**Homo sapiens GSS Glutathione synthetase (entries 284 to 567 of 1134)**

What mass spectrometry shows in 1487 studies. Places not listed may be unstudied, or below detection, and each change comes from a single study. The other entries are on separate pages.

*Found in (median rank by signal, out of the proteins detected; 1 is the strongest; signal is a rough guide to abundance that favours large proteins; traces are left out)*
liver — rank 840 of 4700 (19 studies, middle half 720 to 980)
A549 cells (Homo sapiens with Influenza A virus) — rank 1000 of 7100 (4 studies, 970 to 1900)
TEX cells — rank 1000 of 6800 (1 study)
SET-2 cells — rank 940 of 5900 (1 study)
LOUCY cells — rank 740 of 3600 (1 study)
BxPC-3 cells — rank 590 of 2400 (1 study)
colon mucosa — rank 750 of 3700 (4 studies, 590 to 830)
esophagus — rank 830 of 4600 (4 studies, 670 to 1200)
midbrain organoids — rank 810 of 4400 (2 studies, 760 to 860)
LS174T cells — rank 840 of 4700 (2 studies, 760 to 930)
A431/CCKBR cells — rank 730 of 3500 (1 study)
HCCLM3 cells — rank 940 of 5800 (1 study)
dermal lymphatic endothelial cells — rank 840 of 4600 (1 study)
brain organoids (Homo sapiens with Oropouche virus) — rank 890 of 5200 (1 study)
H4 neuroglioma cells — rank 730 of 3500 (1 study)
liver metastasis — rank 1000 of 7000 (1 study)
skin mast cells — rank 670 of 2900 (1 study)
SCC13 cells — rank 820 of 4400 (1 study)
IGROV1 cells — rank 890 of 5200 (1 study)
semen — rank 330 of 720 (1 study)
valve interstitial cells — rank 1100 of 7600 (1 study)
bone marrow leukemic blasts — rank 580 of 2200 (1 study)
ovarian tumor — rank 1100 of 7300 (3 studies, 910 to 1100)
LGG275 astrocytoma cells — rank 910 of 5300 (1 study)
brain endothelial cells — rank 1200 of 8500 (1 study)
SGBS preadipocytes — rank 640 of 2600 (1 study)
iPSC-derived retinal pigment epithelium — rank 1100 of 7600 (1 study)
peripheral blood leukocytes — rank 800 of 4100 (1 study)
iPSC-derived microglia — rank 870 of 4800 (4 studies, 710 to 1300)
left atrium — rank 920 of 5300 (1 study)
Huh1 cells — rank 970 of 5900 (2 studies, 800 to 1100)
HCT116 cells — rank 920 of 5300 (33 studies, middle half 790 to 1300)
LNCaP-abl cells — rank 550 of 1900 (1 study)
SW48 cells — rank 740 of 3400 (1 study)
prostate cancer cells — rank 860 of 4500 (4 studies, 530 to 1100)
brainstem organoids — rank 700 of 3000 (1 study)
colon organoids — rank 740 of 3300 (3 studies, 550 to 900)
neural stem cells — rank 1200 of 8400 (2 studies)
ECRF24 cells — rank 740 of 3300 (1 study)
ES-2 cells — rank 890 of 4800 (1 study)
colon cancer cells — rank 1000 of 6100 (1 study)
CFPAC-1 cells — rank 600 of 2200 (2 studies, 540 to 660)
A1847 cells — rank 850 of 4400 (1 study)
drain fluid — rank 490 of 1500 (1 study)
CD4+ CAR-T cells — rank 920 of 5100 (1 study)
VL-17A cells — rank 1000 of 6100 (1 study)
iPSC-derived macrophages — rank 870 of 4500 (4 studies, 610 to 1100)
SKM-1 cells — rank 1000 of 6000 (1 study)
H441 cells — rank 1100 of 7600 (3 studies, 1100 to 1900)
anterior lens capsule — rank 960 of 5500 (1 study)
lentoid bodies — rank 1200 of 8700 (1 study)
KG-1a cells — rank 1000 of 6000 (1 study)
SIG-M5 cells — rank 1000 of 5800 (1 study)
CCRF-CEM cells — rank 790 of 3600 (1 study)
MRC-5 cells — rank 900 of 4700 (2 studies, 760 to 1000)
Capan-2 cells — rank 640 of 2400 (3 studies, 550 to 680)
astrocytes — rank 830 of 4000 (3 studies, 700 to 1200)
A549 cells (Homo sapiens with Severe acute respiratory syndrome coronavirus 2) — rank 840 of 4100 (4 studies, 720 to 1100)
EA.hy926 cells — rank 1200 of 7900 (2 studies, 640 to 1700)
HPAF-II cells — rank 690 of 2700 (3 studies, 580 to 700)
ACHN cells — rank 780 of 3400 (1 study)
Tig120 fibroblasts — rank 780 of 3500 (1 study)
PC-3 cells — rank 1000 of 5800 (10 studies, middle half 870 to 1500)
blood platelets — rank 580 of 1900 (2 studies, 560 to 600)
Panc-1 cells — rank 1000 of 5600 (8 studies, middle half 790 to 1300)
HAP1 cells — rank 1100 of 7100 (11 studies, middle half 900 to 1500)
oral squamous cell carcinoma tissue — rank 550 of 1700 (1 study)
dermal fibroblasts — rank 980 of 5300 (10 studies, middle half 850 to 1200)
PL45 cells — rank 660 of 2500 (1 study)
neutrophils — rank 740 of 3100 (4 studies, 210 to 1100)
fibroblasts (Homo sapiens with human cytomegalovirus) — rank 1100 of 6600 (1 study)
AC16 cells (Homo sapiens with Severe acute respiratory syndrome coronavirus 2) — rank 890 of 4400 (1 study)
gingival fibroblasts (Homo sapiens with Human alphaherpesvirus 1) — rank 970 of 5200 (1 study)
DAOY cells — rank 1000 of 5900 (2 studies, 780 to 1300)
UT-7 cells — rank 1000 of 5900 (1 study)
A2780 cells — rank 1100 of 6100 (4 studies, 500 to 1900)
SCC61 cells — rank 780 of 3300 (1 study)
ABC-1 cells — rank 780 of 3300 (1 study)
Mono-Mac-6 cells — rank 1100 of 6000 (1 study)
blood plasma — rank 420 of 930 (2 studies, 120 to 720)
internal thoracic artery endothelial cells — rank 750 of 3000 (1 study)
glomerulus — rank 590 of 1800 (5 studies, 290 to 810)
ileum — rank 820 of 3500 (1 study)
blood neutrophils — rank 860 of 3900 (8 studies, middle half 510 to 1000)
iris — rank 730 of 2800 (1 study)
epidermal keratinocytes — rank 700 of 2600 (2 studies, 570 to 840)
pancreatic stroma — rank 620 of 2000 (1 study)
amygdala — rank 570 of 1700 (1 study)
pancreatic tumor — rank 990 of 5100 (4 studies, 810 to 1600)
1321N1 cells — rank 1400 of 11000 (1 study)
ovarian clear cell carcinoma cells — rank 1100 of 6100 (1 study)
intestine — rank 680 of 2400 (2 studies, 430 to 920)
HL-60 cells — rank 1000 of 5400 (5 studies, 830 to 2400)
synovial fibroblasts — rank 1100 of 6000 (1 study)
low-grade serous ovarian carcinoma cell lines — rank 1000 of 5500 (1 study)
breast milk — rank 300 of 460 (1 study)
SK-MEL-147 cells — rank 1200 of 8000 (1 study)
granulosa cells — rank 880 of 4000 (4 studies, 740 to 1100)
myotubes — rank 820 of 3500 (2 studies, 750 to 900)
MM6 cells — rank 1100 of 5900 (1 study)
induced regulatory T cells — rank 830 of 3500 (1 study)
hippocampal graft (Homo sapiens with Mus musculus) — rank 1200 of 7600 (1 study)
PSN1 cells — rank 1300 of 8900 (1 study)
MOLM-13 cells — rank 1100 of 5800 (3 studies, 620 to 1600)
bronchial epithelial cells (Homo sapiens with Severe acute respiratory syndrome coronavirus 2) — rank 1000 of 5400 (1 study)
neural retina — rank 400 of 810 (1 study)
aortic endothelial cells — rank 1100 of 6100 (2 studies, 1000 to 1200)
SW480 and SW620 cells — rank 860 of 3700 (1 study)
dorsolateral prefrontal cortex — rank 760 of 2800 (1 study)
dermal microvascular endothelial cells — rank 1200 of 6700 (2 studies, 520 to 1800)
cervical squamous cell carcinoma cells — rank 1100 of 6300 (1 study)
HT-29 cells — rank 1200 of 7500 (5 studies, 800 to 1400)
maternal-fetal contact region — rank 500 of 1200 (1 study)
SK-N-SH cells (Homo sapiens with Severe acute respiratory syndrome coronavirus 2) — rank 970 of 4600 (1 study)
Caki-1 cells — rank 750 of 2800 (2 studies, 740 to 760)
cerebellar white matter — rank 430 of 890 (1 study)
LN-229 cells — rank 770 of 2900 (1 study)
monocyte-derived macrophages — rank 1000 of 5000 (8 studies, middle half 890 to 1200)
HPNE cells — rank 1000 of 4900 (1 study)
gastric tumor tissue — rank 550 of 1500 (1 study)
bone marrow reticulocytes — rank 600 of 1700 (1 study)
skin — rank 710 of 2400 (12 studies, middle half 440 to 850)
Panc 10.05 cells — rank 1100 of 5500 (1 study)
fibroblasts (Homo sapiens with Murine respirovirus) — rank 1200 of 7300 (1 study)
MDA-MB-468 cells — rank 1100 of 5600 (5 studies, 700 to 1300)
glioma stem cells — rank 1200 of 7000 (3 studies, 1000 to 1300)
frontal cortex — rank 850 of 3500 (6 studies, 480 to 1400)
OCI-AML5 cells — rank 1100 of 5900 (1 study)
small airway — rank 740 of 2600 (1 study)
imBMEP-A cells — rank 850 of 3500 (1 study)
HaCaT cells — rank 900 of 3900 (7 studies, 780 to 1500)
bronchoalveolar lavage fluid (Homo sapiens with Severe acute respiratory syndrome coronavirus 2) — rank 390 of 720 (1 study)
293T cells — rank 1100 of 5400 (2 studies, 760 to 1400)
U251 cells — rank 1100 of 5400 (3 studies, 970 to 1300)
lung — rank 1100 of 5800 (5 studies, 460 to 1700)
bladder cancer cell lines — rank 1000 of 4900 (1 study)
hematopoietic stem cells — rank 860 of 3500 (1 study)
LUHMES cells — rank 1000 of 4700 (2 studies, 580 to 1400)
SUIT-2 cells — rank 700 of 2300 (2 studies, 610 to 780)
tumor interstitial fluid — rank 690 of 2200 (1 study)
right atrium — rank 1100 of 5200 (2 studies, 920 to 1200)
3D bone model — rank 850 of 3300 (1 study)
conventional CD4+ T cells — rank 800 of 3000 (1 study)
U2OS cells — rank 1000 of 4800 (18 studies, middle half 810 to 1500)
lung tumor — rank 1000 of 4700 (5 studies, 490 to 2000)
Expi293F cells — rank 860 of 3400 (1 study)
myoblasts — rank 760 of 2700 (2 studies, 640 to 880)
RT-112 cells — rank 750 of 2600 (2 studies, 720 to 780)
SNU-387 cells — rank 1200 of 6300 (2 studies, 1100 to 1300)
HUVEC — rank 1200 of 6300 (6 studies, 760 to 1900)
RPMI-8226 cells — rank 1200 of 6200 (2 studies, 1100 to 1200)
DKFZ-BT40 cells — rank 1100 of 5600 (1 study)
SW1710 cells — rank 740 of 2500 (1 study)
KARPAS-45 cells — rank 860 of 3400 (1 study)
brain microvascular endothelial cells — rank 1000 of 4900 (5 studies, 910 to 1500)
olfactory neuroepithelial cells — rank 800 of 2900 (1 study)
colorectal cancer organoids — rank 1000 of 4600 (4 studies, 460 to 2700)
RCC4 cells — rank 1200 of 6300 (1 study)
PEER cells — rank 870 of 3400 (1 study)
trophoblast stem cells — rank 1100 of 5200 (2 studies, 970 to 1200)
ReN-derived astrocytes — rank 720 of 2300 (1 study)
keratinocytes — rank 960 of 4100 (6 studies, 640 to 1300)
mature monocyte-derived dendritic cells (Homo sapiens with human herpesvirus 2) — rank 930 of 3800 (1 study)
cerebral organoids — rank 1100 of 5400 (9 studies, middle half 760 to 1300)
fibroblasts — rank 1200 of 6800 (5 studies, 640 to 3000)
BT40 cells — rank 1000 of 4600 (1 study)
A549-ACE2 cells (Homo sapiens with Severe acute respiratory syndrome-related coronavirus) — rank 1100 of 5700 (1 study)
adipocytes — rank 930 of 3700 (2 studies, 410 to 1400)
MCF-7 cells — rank 1000 of 4600 (29 studies, middle half 790 to 1400)
cardiac fibroblasts — rank 860 of 3200 (2 studies, 800 to 930)
anus — rank 770 of 2600 (1 study)
chronic lymphocytic leukemia cells — rank 950 of 3800 (3 studies, 670 to 2200)
pancreatic ductal adenocarcinoma xenograft (Homo sapiens with Mus musculus) — rank 810 of 2800 (1 study)
HFFF2 cells — rank 1300 of 6700 (1 study)
RS4;11 cells — rank 1200 of 5800 (1 study)
myocardium — rank 820 of 2800 (1 study)
HCT-15 cells — rank 1200 of 5900 (2 studies, 1000 to 1300)
stem cell-derived cerebral organoids — rank 1200 of 5600 (1 study)
A549-ACE2 cells — rank 1200 of 5700 (3 studies, 450 to 1300)
A549-ACE2 cells (Homo sapiens with Severe acute respiratory syndrome coronavirus 2) — rank 1200 of 5700 (3 studies, 430 to 1300)
placenta — rank 620 of 1600 (3 studies, 370 to 980)
prostate tumor xenograft — rank 600 of 1500 (1 study)
induced neurons — rank 1200 of 5900 (5 studies, 740 to 1700)
stem cell-derived islets — rank 1100 of 4700 (1 study)
THP-1 macrophages — rank 1100 of 4800 (9 studies, middle half 820 to 1200)
P12-ICHIKAWA cells — rank 890 of 3300 (1 study)
HD-MB03 cells — rank 1000 of 4300 (2 studies, 800 to 1200)
endothelial cells — rank 800 of 2700 (2 studies, 480 to 1100)
cultured cancer cells — rank 1400 of 8300 (1 study)
hCMEC/D3 cells — rank 1200 of 5500 (2 studies, 1100 to 1200)
SD-1 cells — rank 1200 of 5700 (1 study)
HFE cells — rank 640 of 1700 (1 study)
MDA-MB-415 cells — rank 1000 of 4000 (1 study)
ML-2 cells — rank 1200 of 5800 (1 study)
telencephalic organoids — rank 1200 of 5900 (1 study)
brain — rank 1100 of 4500 (4 studies, 340 to 1900)
B-ALL cells — rank 670 of 1800 (1 study)
ALL-SIL cells — rank 910 of 3300 (1 study)
HPAC cells — rank 780 of 2400 (3 studies, 670 to 1000)
SQ20B cells — rank 900 of 3200 (1 study)
AC16 cells — rank 1300 of 6500 (2 studies, 1100 to 1400)
CD3+ T cells — rank 890 of 3100 (1 study)
NCI-H23 cells — rank 1200 of 5400 (2 studies, 580 to 1800)
cartilage chondrocytes — rank 890 of 3100 (1 study)
iPSC-derived myoblasts — rank 1200 of 5700 (1 study)
seminal vesicle — rank 680 of 1800 (1 study)
hepatocytes — rank 950 of 3500 (7 studies, 540 to 1900)
HEK293T cells — rank 1200 of 5300 (44 studies, middle half 880 to 1700)
Ramos cells — rank 1200 of 5500 (4 studies, 560 to 1400)
bronchial epithelial cells (Homo sapiens with Severe acute respiratory syndrome-related coronavirus) — rank 1200 of 5400 (1 study)
KGN cells — rank 1000 of 4100 (3 studies, 410 to 1300)
SH-SY5Y cells — rank 1400 of 7300 (14 studies, middle half 930 to 1400)
hTERT RPE-1 cells — rank 1400 of 7100 (3 studies, 720 to 4500)
mural thrombus — rank 680 of 1700 (1 study)
articular chondrocytes — rank 1400 of 7200 (1 study)
left ventricle — rank 1200 of 5000 (5 studies, 860 to 1400)
NB4 cells — rank 1100 of 4900 (2 studies, 1100 to 1200)
neural stem cell spheroids — rank 840 of 2600 (1 study)
Ewing sarcoma xenograft tumors (Homo sapiens with Mus musculus) — rank 1200 of 5600 (1 study)
CHLA-266 cells — rank 860 of 2700 (1 study)
pancreatic β-like cell spheroids — rank 790 of 2400 (1 study)
3D intestinal model — rank 540 of 1100 (1 study)
glioblastoma stem cells — rank 960 of 3400 (1 study)
THP-1 cells — rank 1100 of 4400 (19 studies, middle half 840 to 1400)
iPSC-derived neural cells — rank 1500 of 8300 (1 study)
regulatory T cells — rank 910 of 3100 (1 study)
RD cells (Homo sapiens with Enterovirus A71) — rank 840 of 2600 (1 study)
KYSE-270 cells — rank 1500 of 8300 (1 study)
skin fibroblasts — rank 1000 of 4100 (9 studies, middle half 680 to 1300)
epithelium overlying fibroblastic foci — rank 830 of 2500 (1 study)
EOL-1 cells — rank 1300 of 5900 (1 study)
brainstem — rank 1000 of 4000 (1 study)
CD34+ bone marrow cells — rank 1100 of 4100 (1 study)
92-1 cells — rank 900 of 2900 (1 study)
melanoma tumor — rank 860 of 2700 (1 study)
cerebellar cortex — rank 470 of 790 (1 study)
aortic smooth muscle cells — rank 1200 of 5300 (1 study)
tumor pericytes — rank 1200 of 5600 (1 study)
gastric tumor stroma — rank 660 of 1500 (1 study)
dorsal subventricular zone — rank 470 of 770 (1 study)
bone marrow mesenchymal stromal cells — rank 1200 of 4800 (2 studies)
lymph node perfusate — rank 650 of 1500 (1 study)
NB1 cells — rank 1500 of 8300 (2 studies, 1100 to 2000)
H460 cells — rank 1200 of 4800 (2 studies, 490 to 1800)
Jurkat cells — rank 1400 of 6300 (16 studies, middle half 1000 to 1700)
SiHa cells — rank 640 of 1400 (1 study)
HGEK-16 gingival keratinocytes (Homo sapiens with Aggregatibacter aphrophilus with Aggregatibacter actinomycetemcomitans) — rank 980 of 3300 (1 study)
MM.1S cells — rank 1300 of 5900 (7 studies, 860 to 2800)
SU.86.86 cells — rank 1500 of 7900 (1 study)
HFF-1 cells (Homo sapiens with Monkeypox virus) — rank 940 of 3000 (1 study)
3D intestinal model (Homo sapiens with Entamoeba histolytica) — rank 600 of 1200 (1 study)
activated CD4+ T cells — rank 1000 of 3400 (1 study)
trophectoderm-like cells — rank 1600 of 8600 (1 study)
epithelial cells — rank 920 of 2900 (1 study)
alveoli — rank 640 of 1400 (1 study)
breast cell lines — rank 830 of 2300 (1 study)
sperm — rank 850 of 2400 (8 studies, middle half 770 to 1200)
HK-2 cells (Homo sapiens with Severe acute respiratory syndrome coronavirus 2) — rank 1100 of 4300 (1 study)
MCF7-TR cells — rank 620 of 1300 (1 study)
thoracic aorta — rank 1400 of 6800 (1 study)
iPSC-derived neuronal cells — rank 1500 of 7600 (1 study)
GP2d cells — rank 1400 of 6200 (1 study)
HMC3 cells — rank 1600 of 8100 (2 studies, 850 to 2300)
A549 cells (Homo sapiens with Influenza B virus) — rank 1300 of 5300 (1 study)
ARPE-19 cells — rank 1400 of 6600 (2 studies, 1300 to 1500)
umbilical vein endothelial cells — rank 1300 of 5400 (5 studies, 910 to 2000)
MOLT-16 cells — rank 1000 of 3400 (1 study)
RD cells — rank 1500 of 7700 (2 studies, 1500 to 1600)
RPTEC/TERT1 cells — rank 1000 of 3300 (2 studies, 980 to 1000)
MV4-11 cells — rank 1400 of 6300 (6 studies, 1100 to 1700)
HFF-1 cells — rank 1200 of 4700 (4 studies, 830 to 1500)
Huh-7 Lunet cells — rank 910 of 2700 (1 study)
striatum — rank 510 of 840 (1 study)
Patu-T cells — rank 920 of 2800 (1 study)
monocyte-derived mature dendritic cells (Homo sapiens with Human alphaherpesvirus 1) — rank 1100 of 3900 (1 study)
lymph node — rank 790 of 2000 (1 study)
bone marrow stromal stem cells — rank 1100 of 3700 (1 study)
pancreatic cancer cells — rank 1400 of 6300 (3 studies, 94 to 3900)
UM-UC-3 cells — rank 1100 of 4100 (2 studies, 500 to 1800)
breast — rank 910 of 2600 (5 studies, 790 to 1100)
SKOV3-IP1 cells — rank 1400 of 6300 (1 study)
HFFF-TERT fibroblasts — rank 1500 of 6900 (2 studies, 1300 to 1700)
CD4+ T cells — rank 1300 of 5200 (4 studies, 900 to 4200)
MKN cells — rank 840 of 2200 (1 study)